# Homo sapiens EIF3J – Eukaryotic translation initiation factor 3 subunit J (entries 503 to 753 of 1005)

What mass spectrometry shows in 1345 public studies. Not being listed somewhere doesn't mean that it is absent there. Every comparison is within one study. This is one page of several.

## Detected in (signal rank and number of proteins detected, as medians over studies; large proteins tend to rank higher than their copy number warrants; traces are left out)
iPSC-derived microglia  #1300 of 4800 (4 studies, 940 to 1400)
endothelial cells  #1300 of 4300 (1 study)
cortical organoids  #1400 of 4800 (5 studies, 620 to 1600)
BT-20 cells  #1500 of 6000 (2 studies, 1100 to 1900)
HFF-1 cells  #1300 of 4700 (4 studies, 900 to 1500)
hepatic stellate cells  #1600 of 6400 (1 study)
lentoid bodies  #1800 of 8700 (1 study)
CD8+ T cells  #950 of 2400 (4 studies, 630 to 1500)
iPSC-derived astrocytes  #1600 of 6800 (4 studies, 1000 to 2000)
neural stem cell spheroids  #1000 of 2600 (1 study)
HPDE cells  #990 of 2500 (1 study)
embryoid bodies  #1700 of 7200 (1 study)
cerebral organoids  #1500 of 5700 (8 studies, middle half 1400 to 1600)
SNU-475 cells  #630 of 1000 (1 study)
Caki-1 cells  #930 of 2200 (3 studies, 510 to 1500)
pancreatic tumor  #1400 of 5100 (4 studies, 1100 to 2000)
H4 cells  #1400 of 5100 (1 study)
iPSC-derived cardiomyocytes  #1400 of 4600 (8 studies, middle half 1100 to 1600)
blastocyst  #1500 of 5800 (1 study)
glioblastoma primary cells  #1100 of 3200 (1 study)
HepAD38 cells  #1300 of 4400 (1 study)
Calu-3 cells  #1700 of 7400 (2 studies, 1300 to 2100)
induced regulatory T cells  #1200 of 3500 (1 study)
pheochromocytoma cells  #1200 of 3600 (1 study)
bone marrow mesenchymal stromal cells  #1400 of 4800 (2 studies, 1000 to 1800)
olfactory neuroepithelial cells  #1100 of 2900 (1 study)
pancreatic ductal adenocarcinoma cells  #770 of 1400 (1 study)
CD4+CCR6+ T cells  #1400 of 5000 (1 study)
iPSC-derived cortical neurons  #1500 of 5500 (2 studies, 1000 to 2000)
adipose-derived stem cells  #1100 of 3100 (1 study)
enteroids  #1600 of 6300 (1 study)
skeletal muscle  #1000 of 2400 (12 studies, middle half 810 to 1300)
ileum  #1200 of 3500 (1 study)
QH cells  #1200 of 3500 (1 study)
gingival fibroblasts (Homo sapiens with Human alphaherpesvirus 1)  #1500 of 5200 (1 study)
hepatocyte spheroids  #1200 of 3200 (3 studies, 860 to 1400)
HFF-1 cells (Homo sapiens with Human betaherpesvirus 5)  #1500 of 5100 (1 study)
C-28/I2 cells  #1300 of 3800 (1 study)
lymphoblastoid cells  #1200 of 3600 (2 studies, 950 to 1500)
primary hepatocytes  #1500 of 5400 (2 studies, 1400 to 1600)
CFPAC-1 cells  #970 of 2200 (2 studies, 840 to 1100)
colorectal tumor  #1300 of 4000 (5 studies, 1100 to 2100)
retinal pigment epithelium  #1800 of 7100 (1 study)
synovial membrane  #1700 of 7000 (1 study)
maternal-fetal contact region  #730 of 1200 (1 study)
PeTa cells  #1300 of 3700 (1 study)
MD55A3 cells  #1800 of 7700 (1 study)
LNCaP AI cells  #1700 of 6700 (1 study)
N/TERT-1 keratinocytes  #1700 of 6900 (1 study)
C3A cells  #1200 of 3400 (1 study)
spleen  #1200 of 3200 (1 study)
LS174T cells  #1500 of 4700 (2 studies, 780 to 2100)
NCH82 cells  #1100 of 2600 (1 study)
RKO cells  #1500 of 5200 (9 studies, middle half 1300 to 1900)
heart left ventricle  #1700 of 6800 (2 studies, 1600 to 1900)
adrenal gland  #1700 of 6300 (3 studies, 1500 to 2300)
Hs 766T cells  #1000 of 2400 (2 studies, 880 to 1200)
epidermis  #1000 of 2300 (3 studies, 720 to 1000)
SK-N-SH cells (Homo sapiens with Japanese encephalitis virus)  #1200 of 3200 (1 study)
ARPE-19 cells  #1700 of 6600 (2 studies, 1500 to 1900)
H9 embryonic stem cells  #1400 of 4600 (1 study)
cerebral cortex  #1600 of 5500 (4 studies, 420 to 2400)
NCI-H1650 cells  #1200 of 3300 (1 study)
RPE1 cells  #1200 of 3000 (5 studies, 800 to 1400)
iPSC-derived macrophages  #1400 of 4500 (4 studies, 670 to 2000)
myoblasts  #1300 of 3400 (1 study)
vertebra  #1600 of 5700 (1 study)
UPMD2 cells  #1200 of 3200 (1 study)
monocyte-derived macrophages  #1500 of 5000 (8 studies, middle half 1400 to 1800)
naive T cells  #1600 of 5400 (1 study)
differentiated neurons  #1200 of 3200 (1 study)
exocrine pancreas parenchyma  #1100 of 2500 (1 study)
786-O cells  #1000 of 2200 (1 study)
HPAC cells  #1100 of 2400 (3 studies, 790 to 1600)
esophagus  #1300 of 3400 (5 studies, 870 to 1800)
BT12 cells  #1100 of 2400 (1 study)
SK-N-SH cells (Homo sapiens with West Nile virus)  #1300 of 3200 (1 study)
astrocytes (Homo sapiens with Severe acute respiratory syndrome coronavirus 2)  #1700 of 5600 (1 study)
cortical neurons  #1000 of 2200 (1 study)
lung tumor  #1500 of 4700 (5 studies, 830 to 1900)
iPS cells  #1400 of 3800 (4 studies, 460 to 1800)
cytotrophoblast progenitor cells  #1200 of 2900 (1 study)
iPSC-derived cardiomyocyte differentiation culture  #1500 of 4400 (1 study)
UMRC-2 cells  #1100 of 2400 (1 study)
lung  #1400 of 3900 (8 studies, middle half 1200 to 1600)
iPSC-derived cardiac cells  #1900 of 6800 (1 study)
glioblastoma stem cells  #1300 of 3400 (1 study)
chronic lymphocytic leukemia cells  #1400 of 3800 (3 studies, 760 to 1800)
internal thoracic artery endothelial cells  #1300 of 3000 (1 study)
ovarian carcinoma  #1500 of 4400 (1 study)
breast tumor  #1500 of 4100 (5 studies, 1300 to 2300)
prefrontal cortex  #1600 of 5100 (2 studies, 1100 to 2200)
kidney organoids  #1400 of 3800 (2 studies, 1300 to 1600)
COR-L24 cells  #2100 of 8500 (1 study)
OV231 cells  #2000 of 7200 (1 study)
differentiated neural progenitor cells  #1800 of 5900 (1 study)
SW1710 cells  #1200 of 2500 (1 study)
C-33 A cells  #860 of 1400 (1 study)
olfactory bulb  #1400 of 3300 (1 study)
skin fibroblasts  #1500 of 3900 (8 studies, middle half 940 to 1600)
high-grade glioma  #1600 of 4600 (1 study)
skull  #1700 of 5100 (1 study)
HFF-1 cells (Homo sapiens with Monkeypox virus)  #1300 of 3000 (1 study)
pancreas  #1400 of 3600 (6 studies, 900 to 1700)
peripheral blood AML blasts  #1800 of 5500 (1 study)
interventricular septum  #1700 of 5400 (1 study)
AML blasts  #1700 of 5000 (1 study)
anterior lens capsule  #1800 of 5500 (1 study)
bone marrow mesenchymal stem cells  #1500 of 4000 (3 studies, 1000 to 1800)
Capan-2 cells  #1200 of 2400 (3 studies, 1000 to 1700)
cancer-associated fibroblasts  #2000 of 6700 (2 studies, 1700 to 2200)
A549 cells (Homo sapiens with Human adenovirus C serotype 5)  #1800 of 5600 (1 study)
myoblasts (Homo sapiens with Zika virus)  #1400 of 3300 (1 study)
astrocytes  #1500 of 4000 (3 studies, 1400 to 1800)
HFFF-TERT fibroblasts (Homo sapiens with human cytomegalovirus)  #1800 of 5800 (1 study)
HCCLM3 cells  #1800 of 5800 (1 study)
B cells  #1300 of 2900 (3 studies, 630 to 2000)
skin  #1500 of 3700 (7 studies, 820 to 2200)
frontal cortex  #1500 of 3700 (5 studies, 840 to 2100)
MRC-5 cells (Homo sapiens with Simian adenovirus Y25 with Severe acute respiratory syndrome coronavirus 2)  #1900 of 5900 (1 study)
myotubes  #1400 of 3500 (2 studies, 1300 to 1600)
pericytes  #2000 of 6500 (1 study)
astrocytes (Homo sapiens with Human immunodeficiency virus 1 with Severe acute respiratory syndrome coronavirus 2)  #1800 of 5600 (1 study)
liver  #1700 of 4800 (18 studies, middle half 1500 to 1900)
brain  #1700 of 4900 (4 studies, 1500 to 2000)
brainstem  #1600 of 4000 (1 study)
pancreatic islets  #1700 of 4700 (3 studies, 880 to 2400)
hepatocytes  #1500 of 3500 (7 studies, 1100 to 1800)
iPSC-derived podocytes  #1400 of 3400 (1 study)
femoral artery  #1500 of 3600 (1 study)
CD8+ T cell clones  #1300 of 2800 (1 study)
carotid atherosclerotic plaque  #1700 of 4400 (1 study)
infected red blood cells (Plasmodium falciparum with Homo sapiens)  #1100 of 1900 (1 study)
colon  #1600 of 4400 (7 studies, 1000 to 2900)
KYSE-270 cells  #2300 of 8300 (1 study)
skeletal muscle myotubes  #1500 of 3400 (2 studies, 1400 to 1500)
TIG-3 cells  #2100 of 6700 (1 study)
pelvis bone marrow  #1900 of 5500 (1 study)
NCM460 cells  #930 of 1300 (1 study)
circulating osteoprogenitor cells  #1400 of 2900 (1 study)
placenta barrier model  #2100 of 7000 (1 study)
endometrium  #1600 of 4000 (1 study)
proximal tubular epithelial cells  #2000 of 6400 (1 study)
2102Ep cells  #1500 of 3200 (1 study)
Huh7 cells (Homo sapiens with Zika virus)  #1100 of 1800 (1 study)
perirhinal cortex  #1800 of 4900 (1 study)
epithelial cells  #1400 of 2900 (1 study)
cardiac fibroblasts  #1500 of 3200 (2 studies, 1300 to 1700)
SK-N-SH cells  #1500 of 3300 (1 study)
blood  #1500 of 3400 (1 study)
pleura  #2000 of 5500 (1 study)
tonsil  #1600 of 3600 (2 studies, 1300 to 1900)
prostate  #1300 of 2500 (3 studies, 1300 to 1700)
kidney tubulointerstitium  #2200 of 6800 (1 study)
olfactory mucosa  #1500 of 3300 (1 study)
mesangial cells  #2200 of 6800 (1 study)
medulloblastoma  #2300 of 7700 (2 studies, 1700 to 3000)
blood platelets  #1200 of 1900 (3 studies, 1000 to 1200)
NCI-H838 cells  #1500 of 3100 (1 study)
hESC-derived organoids  #2300 of 7200 (1 study)
fibroblastic foci  #1400 of 2700 (1 study)
thoracic aorta  #2200 of 6800 (1 study)
nasal mucosa  #1700 of 4000 (1 study)
hippocampus  #1800 of 4200 (3 studies, 1700 to 2900)
MO3.13 cells  #1500 of 3200 (1 study)
parietal cortex  #1700 of 3700 (1 study)
intestinal epithelial cell monolayers  #2100 of 5500 (1 study)
mammary xenograft tumor (Homo sapiens with Mus musculus)  #2500 of 8100 (1 study)
SCC-25 cells  #1600 of 3300 (1 study)
entorhinal cortex  #1900 of 4800 (1 study)
visceral adipose tissue  #1400 of 2500 (1 study)
low-density neutrophils  #1600 of 3100 (1 study)
muscle-tendon tissue  #1600 of 3000 (1 study)
amnion  #1300 of 2100 (1 study)
adipose tissue mast cells  #1500 of 3000 (1 study)
conventional CD4+ T cells  #1600 of 3000 (1 study)
cardiac organoids  #2100 of 5200 (2 studies, 2000 to 2100)
temporal lobe  #1700 of 3800 (1 study)
melanoma  #2400 of 7300 (3 studies, 850 to 2700)
substantia nigra  #2000 of 5000 (2 studies, 1800 to 2200)
bone marrow stromal stem cells  #1700 of 3700 (1 study)
HSC-6 cells  #1600 of 3200 (1 study)
heart  #1500 of 2800 (5 studies, 680 to 2100)
OMM2.3 cells  #1700 of 3300 (1 study)
pancreatic stroma  #1300 of 2000 (1 study)
type 1 skeletal muscle fibers  #1300 of 1900 (1 study)
Tig120 fibroblasts  #1700 of 3500 (1 study)
92-1 cells  #1600 of 2900 (1 study)
organotypic epidermis  #2400 of 6700 (1 study)
monocyte-derived dendritic cells  #1300 of 2100 (1 study)
skin mast cells  #1600 of 2900 (1 study)
hippocampal graft (Homo sapiens with Mus musculus)  #2600 of 7600 (1 study)
regulatory T cells  #1600 of 3100 (1 study)
brown adipocytes  #1600 of 3100 (1 study)
adipocytes  #1800 of 3700 (2 studies, 1500 to 2100)
type 2 skeletal muscle fibers  #1300 of 1900 (1 study)
blood neutrophils  #1900 of 4100 (5 studies, 1600 to 2800)
right atrium  #2200 of 5200 (2 studies, 1800 to 2600)
CuFi-5 cells  #1800 of 3700 (1 study)
paraganglioma  #1800 of 3500 (1 study)
pancreatic tumor stroma  #1300 of 1900 (1 study)
left ventricle  #2200 of 5000 (5 studies, 1100 to 2600)
bronchoalveolar lavage fluid  #1400 of 2000 (1 study)
nasal epithelium ALI culture (Homo sapiens with Severe acute respiratory syndrome coronavirus 2)  #2000 of 4300 (1 study)
dentate gyrus  #2200 of 4900 (1 study)
ReN-derived astrocytes  #1500 of 2300 (1 study)
uterine fluid  #1500 of 2400 (1 study)
medulla oblongata  #1700 of 2900 (1 study)
nasal epithelium ALI culture  #2100 of 4300 (1 study)
temporal cortex  #2200 of 4800 (2 studies, 2100 to 2300)
colon mucosa  #1900 of 3700 (4 studies, 1600 to 2100)
HepaRG cells  #1500 of 2300 (2 studies)
cerebellum  #2000 of 3800 (2 studies, 1200 to 2700)
iPSC-derived endothelial cells  #2600 of 6700 (1 study)
foreskin fibroblasts  #1700 of 3000 (3 studies, 1200 to 1900)
CHME3 cells  #2000 of 3800 (1 study)
intestinal organoid monolayers (Homo sapiens with microbial community)  #2500 of 6300 (1 study)
kidney  #2100 of 4500 (3 studies, 1400 to 2300)
MKN45 cells  #1600 of 2400 (1 study)
CD3+ T cells  #1800 of 3100 (1 study)
left atrium  #2400 of 5300 (1 study)
teratoma  #1900 of 3400 (1 study)
Purkinje cells  #1900 of 3400 (1 study)
PEO1 cells  #2600 of 6300 (1 study)
dermis  #1600 of 2500 (2 studies, 1500 to 1800)
occipital cortex  #2000 of 3800 (1 study)
urothelial tumoroids  #2000 of 3800 (1 study)
medulloblastoma tumor  #3000 of 8300 (1 study)
intermediate monocytes  #2100 of 4100 (1 study)
CA1 region of hippocampus  #2400 of 5300 (1 study)
induced hepatocytes  #2600 of 5900 (1 study)
HSB-2 cells  #1900 of 3300 (1 study)
HFE145 cells  #1600 of 2400 (1 study)
HCC1937 cells  #2200 of 4100 (1 study)
honeycomb cyst airway  #2000 of 3500 (1 study)
CD4+ CAR-T cells  #2500 of 5100 (1 study)
cardiac microtissue  #2000 of 3300 (1 study)
myocardium  #1900 of 2800 (1 study)
craniopharyngioma  #2100 of 3600 (1 study)
NCI-H660 cells  #3400 of 9500 (1 study)
brain organoids (Homo sapiens with Oropouche virus)  #2600 of 5200 (1 study)
bile duct  #2400 of 4600 (1 study)
urothelial tumor cells  #2200 of 3700 (1 study)
prostate tumor orthograft (Homo sapiens with Mus musculus)  #2000 of 3000 (1 study)
iris  #1900 of 2800 (1 study)
diffuse intrinsic pontine glioma cells  #2100 of 3300 (1 study)
aortic valve  #2300 of 3800 (1 study)
ovary  #2300 of 3600 (2 studies, 1400 to 3100)
rectal cancer  #2400 of 4000 (1 study)
kidney cortex  #2600 of 4600 (2 studies, 1700 to 3400)
sensorimotor cortex  #2200 of 3200 (1 study)